Clostridioides difficile pyrC Dihydroorotase [Q18C47]

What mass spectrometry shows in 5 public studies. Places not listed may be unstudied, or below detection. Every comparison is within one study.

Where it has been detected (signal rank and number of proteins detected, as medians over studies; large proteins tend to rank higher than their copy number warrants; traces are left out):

- spores [rank 260 of 1100 (1 study)]
- cultured cells (Clostridioides difficile with Agathobacter rectalis) [rank 580 of 1700 (1 study)]
- cultured cells [rank 650 of 1600 (3 studies, 620 to 740)]

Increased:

- spores of Clostridioides difficile 630 vs vegetative cells of Clostridioides difficile 630 grown in culture; spores vs vegetative cells: 1.7× (n=3)